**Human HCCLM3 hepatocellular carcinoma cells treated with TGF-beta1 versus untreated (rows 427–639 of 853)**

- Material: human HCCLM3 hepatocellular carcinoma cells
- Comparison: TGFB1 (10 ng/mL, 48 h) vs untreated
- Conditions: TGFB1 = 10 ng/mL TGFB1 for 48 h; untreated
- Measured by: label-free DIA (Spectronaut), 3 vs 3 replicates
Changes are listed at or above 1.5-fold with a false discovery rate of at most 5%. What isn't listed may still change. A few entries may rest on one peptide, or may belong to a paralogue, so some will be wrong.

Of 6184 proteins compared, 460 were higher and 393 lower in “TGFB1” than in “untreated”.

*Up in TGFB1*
gene	protein	fold_change	replicates_agreeing
SRSF3	Serine/arginine-rich splicing factor 3	2-fold	3/3
COL18A1	Collagen alpha-1(XVIII) chain	2-fold	3/3
ACOX3	Peroxisomal acyl-coenzyme A oxidase 3	2-fold	3/3
MYH14	Myosin-14	2-fold	3/3
SOD1	Superoxide dismutase [Cu-Zn]	2-fold	3/3
GDAP1	Ganglioside-induced differentiation-associated protein 1	2-fold	3/3
CNN3	Calponin-3	2-fold	3/3
DNASE2	Deoxyribonuclease-2-alpha	2-fold	3/3
SAMD9	Sterile alpha motif domain-containing protein 9	2-fold	3/3
KCMF1	E3 ubiquitin-protein ligase KCMF1	2-fold	3/3
PSAP	Prosaposin	2-fold	3/3
ZYX	Zyxin	2-fold	3/3
RBM12B	RNA-binding protein 12B	1.9-fold	3/3
MTR	Methionine synthase	1.9-fold	3/3
MVP	Major vault protein	1.9-fold	3/3
SRSF8	Serine/arginine-rich splicing factor 8	1.9-fold	3/3
RAD18	E3 ubiquitin-protein ligase RAD18	1.9-fold	3/3
GLIPR1	Glioma pathogenesis-related protein 1	1.9-fold	3/3
PTPRK	Receptor-type tyrosine-protein phosphatase kappa	1.9-fold	3/3
CYP24A1	1,25-dihydroxyvitamin D(3) 24-hydroxylase, mitochondrial	1.9-fold	3/3
JUN	Transcription factor Jun	1.9-fold	3/3
TRADD	Tumor necrosis factor receptor type 1-associated DEATH domain protein	1.9-fold	3/3
LRP1	Prolow-density lipoprotein receptor-related protein 1	1.9-fold	3/3
PIEZO1	Piezo-type mechanosensitive ion channel component 1	1.9-fold	3/3
MYL6	Myosin light polypeptide 6	1.9-fold	3/3
OPTN	Optineurin	1.9-fold	3/3
CRELD1	Protein disulfide isomerase CRELD1	1.9-fold	3/3
CDC42EP2	Cdc42 effector protein 2	1.9-fold	3/3
SACS	Sacsin	1.9-fold	3/3
TRAF3	TNF receptor-associated factor 3	1.9-fold	3/3
CADPS2	Calcium-dependent secretion activator 2	1.9-fold	3/3
SAMD9L	Sterile alpha motif domain-containing protein 9-like	1.9-fold	3/3
PTPRF	Receptor-type tyrosine-protein phosphatase F	1.9-fold	3/3
RNGTT	mRNA-capping enzyme	1.9-fold	3/3
MYO9B	Unconventional myosin-IXb	1.9-fold	3/3
KDM5A	Lysine-specific demethylase 5A	1.9-fold	3/3
ST3GAL1	CMP-N-acetylneuraminate-beta-galactosamide-alpha-2,3-sialyltransferase 1	1.9-fold	3/3
PLBD2	Putative phospholipase B-like 2	1.9-fold	3/3
AFAP1	Actin filament-associated protein 1	1.9-fold	3/3
TRIR	Telomerase RNA component interacting RNase	1.9-fold	3/3
FHL2	Four and a half LIM domains protein 2	1.8-fold	3/3
MYO1C	Unconventional myosin-Ic	1.8-fold	3/3
MYADM	Myeloid-associated differentiation marker	1.8-fold	3/3
XPC	DNA repair protein complementing XP-C cells	1.8-fold	3/3
MYCBP2	E3 ubiquitin-protein ligase MYCBP2	1.8-fold	3/3
ATP2B3	Plasma membrane calcium-transporting ATPase 3	1.8-fold	3/3
GIT2	ARF GTPase-activating protein GIT2	1.8-fold	3/3
RTKN	Rhotekin	1.8-fold	3/3
C19orf12	Protein C19orf12	1.8-fold	3/3
GFPT2	Glutamine--fructose-6-phosphate aminotransferase [isomerizing] 2	1.8-fold	3/3
ABTB3	Ankyrin repeat- and BTB/POZ domain-containing protein 3	1.8-fold	3/3
GASK1B	Golgi-associated kinase 1B	1.8-fold	3/3
GALNS	N-acetylgalactosamine-6-sulfatase	1.8-fold	3/3
FNDC3A	Fibronectin type-III domain-containing protein 3A	1.8-fold	3/3
FERMT1	Fermitin family homolog 1	1.8-fold	3/3
TBC1D8B	TBC1 domain family member 8B	1.8-fold	3/3
MT-ND1	NADH-ubiquinone oxidoreductase chain 1	1.8-fold	3/3
P4HA1	Prolyl 4-hydroxylase subunit alpha-1	1.8-fold	3/3
PLXNA1	Plexin-A1	1.8-fold	3/3
RASA1	Ras GTPase-activating protein 1	1.8-fold	3/3
ALDOC	Fructose-bisphosphate aldolase C	1.8-fold	3/3
EHD3	EH domain-containing protein 3	1.8-fold	3/3
TSPO	Translocator protein	1.8-fold	3/3
PPP6R1	Serine/threonine-protein phosphatase 6 regulatory subunit 1	1.8-fold	3/3
FBXL18	F-box/LRR-repeat protein 18	1.8-fold	3/3
ANKRD40	Ankyrin repeat domain-containing protein 40	1.8-fold	3/3
MYL12B/MYL12A	Myosin regulatory light chain 12B	1.8-fold	3/3
JUP	Junction plakoglobin	1.8-fold	3/3
ATOX1	Copper transport protein ATOX1	1.8-fold	3/3
B4GALT1	Beta-1,4-galactosyltransferase 1	1.8-fold	3/3
FGD6	FYVE, RhoGEF and PH domain-containing protein 6	1.8-fold	3/3
TRIO	Triple functional domain protein	1.8-fold	3/3
NOTCH2	Neurogenic locus notch homolog protein 2	1.8-fold	3/3
NUDT3	Diphosphoinositol polyphosphate phosphohydrolase 1	1.8-fold	3/3
ARHGEF10	Rho guanine nucleotide exchange factor 10	1.8-fold	3/3
LBH	Protein LBH	1.8-fold	3/3
SLC27A1	Long-chain fatty acid transport protein 1	1.8-fold	3/3
GULP1	PTB domain-containing engulfment adapter protein 1	1.8-fold	3/3
TAX1BP3	Tax1-binding protein 3	1.8-fold	3/3
LPXN	Leupaxin	1.8-fold	3/3
NR3C1	Glucocorticoid receptor	1.8-fold	3/3
RHOC	Rho-related GTP-binding protein RhoC	1.8-fold	3/3
CDC42BPB	Serine/threonine-protein kinase MRCK beta	1.8-fold	3/3
EXOC7	Exocyst complex component 7	1.8-fold	3/3
GATM	Glycine amidinotransferase, mitochondrial	1.8-fold	3/3
SLFN5	Schlafen family member 5	1.8-fold	3/3
TOM1	Target of Myb1 membrane trafficking protein	1.8-fold	3/3
IQSEC1	IQ motif and SEC7 domain-containing protein 1	1.8-fold	3/3
SGPL1	Sphingosine-1-phosphate lyase 1	1.8-fold	3/3
MRPS33	Small ribosomal subunit protein mS33	1.7-fold	3/3
TRA2A	Transformer-2 protein homolog alpha	1.7-fold	3/3
NHSL3	NHS-like protein 3	1.7-fold	3/3
TP53I3	Quinone oxidoreductase PIG3	1.7-fold	3/3
NEK7	Serine/threonine-protein kinase Nek7	1.7-fold	3/3
LGALS1	Galectin-1	1.7-fold	3/3
STRN4	Striatin-4	1.7-fold	3/3
LLGL1	Lethal(2) giant larvae protein homolog 1	1.7-fold	3/3
KRT7	Keratin, type II cytoskeletal 7	1.7-fold	3/3
NFKBIB	NF-kappa-B inhibitor beta	1.7-fold	3/3
SNAP23	Synaptosomal-associated protein 23	1.7-fold	3/3
SEC14L2	SEC14-like protein 2	1.7-fold	3/3
DOCK6	Dedicator of cytokinesis protein 6	1.7-fold	3/3
MYO1E	Unconventional myosin-Ie	1.7-fold	3/3
SPTLC2	Serine palmitoyltransferase 2	1.7-fold	3/3
FHIP2B	FHF complex subunit HOOK-interacting protein 2B	1.7-fold	3/3
EHD1	EH domain-containing protein 1	1.7-fold	3/3

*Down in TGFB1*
gene_name	description	fold_change	replicates_agreeing
TSPAN8	Tetraspanin-8	1.8-fold	3/3
KIFC1	Kinesin-like protein KIFC1	1.8-fold	3/3
RPP25	Ribonuclease P protein subunit p25	1.8-fold	3/3
CYB5A	Cytochrome b5	1.8-fold	3/3
LHFPL2	LHFPL tetraspan subfamily member 2 protein	1.8-fold	3/3
FAIM	Fas apoptotic inhibitory molecule 1	1.8-fold	3/3
CIT	Citron Rho-interacting kinase	1.8-fold	3/3
TMEM97	Sigma intracellular receptor 2	1.8-fold	3/3
UBR7	Putative E3 ubiquitin-protein ligase UBR7	1.8-fold	3/3
CPD	Carboxypeptidase D	1.8-fold	3/3
ADAM15	Disintegrin and metalloproteinase domain-containing protein 15	1.8-fold	3/3
CTSL	Procathepsin L	1.8-fold	3/3
ZFP91	E3 ubiquitin-protein ligase ZFP91	1.8-fold	3/3
ZBED1	E3 SUMO-protein ligase ZBED1	1.8-fold	3/3
VRK1	Serine/threonine-protein kinase VRK1	1.8-fold	3/3
POLE3	DNA polymerase epsilon subunit 3	1.8-fold	3/3
RAP1GAP	Rap1 GTPase-activating protein 1	1.8-fold	3/3
PMS2P11	Putative postmeiotic segregation increased 2-like protein 11	1.8-fold	3/3
MAD2L1	Mitotic spindle assembly checkpoint protein MAD2A	1.8-fold	3/3
FLRT3	Leucine-rich repeat transmembrane protein FLRT3	1.8-fold	3/3
DDX18	ATP-dependent RNA helicase DDX18	1.8-fold	3/3
RRP7A	Ribosomal RNA-processing protein 7 homolog A	1.8-fold	3/3
NQO1	NAD(P)H dehydrogenase [quinone] 1	1.8-fold	3/3
PLEKHA6	Pleckstrin homology domain-containing family A member 6	1.8-fold	3/3
DCTPP1	dCTP pyrophosphatase 1	1.8-fold	3/3
LEPROTL1	Leptin receptor overlapping transcript-like 1	1.8-fold	3/3
REXO4	RNA exonuclease 4	1.7-fold	3/3
H1-5	Histone H1.5	1.7-fold	3/3
POLD2	DNA polymerase delta subunit 2	1.7-fold	3/3
EIF4B	Eukaryotic translation initiation factor 4B	1.7-fold	3/3
LDLR	Low-density lipoprotein receptor	1.7-fold	3/3
SYT1	Synaptotagmin-1	1.7-fold	3/3
PLPP3	Phospholipid phosphatase 3	1.7-fold	3/3
KCNAB2	Voltage-gated potassium channel subunit beta-2	1.7-fold	3/3
RBM28	RNA-binding protein 28	1.7-fold	3/3
DUT	Deoxyuridine 5'-triphosphate nucleotidohydrolase, mitochondrial	1.7-fold	3/3
DDX47	Probable ATP-dependent RNA helicase DDX47	1.7-fold	3/3
PCYT2	Ethanolamine-phosphate cytidylyltransferase	1.7-fold	3/3
GOSR1	Golgi SNAP receptor complex member 1	1.7-fold	3/3
CEACAM6	Cell adhesion molecule CEACAM6	1.7-fold	2/2
SLC1A5	Neutral amino acid transporter B(0)	1.7-fold	3/3
CCNB1	G2/mitotic-specific cyclin-B1	1.7-fold	3/3
TMT1A	Thiol S-methyltransferase TMT1A	1.7-fold	3/3
ZC3H4	Zinc finger CCCH domain-containing protein 4	1.7-fold	3/3
YY1	Transcriptional repressor protein YY1	1.7-fold	3/3
ALYREF	THO complex subunit 4	1.7-fold	3/3
MCMBP	Mini-chromosome maintenance complex-binding protein	1.7-fold	3/3
NOP2	28S rRNA (cytosine(4447)-C(5))-methyltransferase	1.7-fold	3/3
EEF2K	Eukaryotic elongation factor 2 kinase	1.7-fold	2/2
MKLN1	Muskelin	1.7-fold	3/3
CFL2	Cofilin-2	1.7-fold	3/3
KIF11	Kinesin-like protein KIF11	1.7-fold	3/3
SUZ12	Polycomb protein SUZ12	1.7-fold	3/3
AKR1B10	Aldo-keto reductase family 1 member B10	1.7-fold	3/3
RIF1	Telomere-associated protein RIF1	1.7-fold	3/3
KIF4A	Chromosome-associated kinesin KIF4A	1.7-fold	3/3
CP	Ceruloplasmin	1.7-fold	3/3
RPS26	Small ribosomal subunit protein eS26	1.7-fold	3/3
SULT1A1	Sulfotransferase 1A1	1.7-fold	3/3
HIP1R	Huntingtin-interacting protein 1-related protein	1.7-fold	3/3
NIP7	60S ribosome subunit biogenesis protein NIP7 homolog	1.7-fold	3/3
CEACAM1	Cell adhesion molecule CEACAM1	1.7-fold	3/3
CD46	Membrane cofactor protein	1.7-fold	3/3
NASP	Nuclear autoantigenic sperm protein	1.7-fold	3/3
FPR1	fMet-Leu-Phe receptor	1.7-fold	3/3
NMI	N-myc-interactor	1.7-fold	3/3
GINS3	DNA replication complex GINS protein PSF3	1.7-fold	3/3
MMADHC	Cobalamin trafficking protein CblD	1.7-fold	2/2
CDC123	Translation initiation factor eIF2 assembly protein	1.7-fold	3/3
ALDH3A1	Aldehyde dehydrogenase, dimeric NADP-preferring	1.6-fold	3/3
RPL7L1	Ribosomal protein uL30-like	1.6-fold	3/3
WDHD1	WD repeat and HMG-box DNA-binding protein 1	1.6-fold	3/3
UTP23	rRNA-processing protein UTP23 homolog	1.6-fold	2/2
ESF1	ESF1 homolog	1.6-fold	3/3
LGALS9	Galectin-9	1.6-fold	3/3
GRSF1	G-rich sequence factor 1	1.6-fold	3/3
GCLC	Glutamate--cysteine ligase catalytic subunit	1.6-fold	3/3
PPM1G	Protein phosphatase 1G	1.6-fold	3/3
SDC4	Syndecan-4	1.6-fold	3/3
MCM3	DNA replication licensing factor MCM3	1.6-fold	3/3
PPHLN1	Periphilin-1	1.6-fold	2/2
GSTA1/GSTA2	Glutathione S-transferase A1	1.6-fold	3/3
CCDC43	Coiled-coil domain-containing protein 43	1.6-fold	3/3
SPG21	Maspardin	1.6-fold	3/3
GPHN	Gephyrin	1.6-fold	3/3
TIMM9	Mitochondrial import inner membrane translocase subunit Tim9	1.6-fold	3/3
ZNF592	Zinc finger protein 592	1.6-fold	3/3
CDC73	Parafibromin	1.6-fold	3/3
EIF1	Eukaryotic translation initiation factor 1	1.6-fold	3/3
PNO1	RNA-binding protein PNO1	1.6-fold	3/3
TSEN54	tRNA-splicing endonuclease subunit Sen54	1.6-fold	3/3
LIG1	DNA ligase 1	1.6-fold	3/3
CASP2	Caspase-2	1.6-fold	3/3
NSA2	Ribosome biogenesis protein NSA2 homolog	1.6-fold	3/3
DCAF13	DDB1- and CUL4-associated factor 13	1.6-fold	3/3
CDK1	Cyclin-dependent kinase 1	1.6-fold	3/3
ACAT2	Acetyl-CoA acetyltransferase, cytosolic	1.6-fold	3/3
LTBR	Tumor necrosis factor receptor superfamily member 3	1.6-fold	3/3
RABGGTB	Geranylgeranyl transferase type-2 subunit beta	1.6-fold	3/3
HDDC3	Guanosine-3',5'-bis(diphosphate) 3'-pyrophosphohydrolase MESH1	1.6-fold	3/3
STK38	Serine/threonine-protein kinase 38	1.6-fold	3/3
RACGAP1	Rac GTPase-activating protein 1	1.6-fold	3/3
FCGRT	IgG receptor FcRn large subunit p51	1.6-fold	3/3
SLK	STE20-like serine/threonine-protein kinase	1.6-fold	3/3
ACSS1	Acetyl-coenzyme A synthetase 2-like, mitochondrial	1.6-fold	3/3
EMG1	Ribosomal RNA small subunit methyltransferase NEP1	1.6-fold	3/3
RAB4A	Ras-related protein Rab-4A	1.6-fold	3/3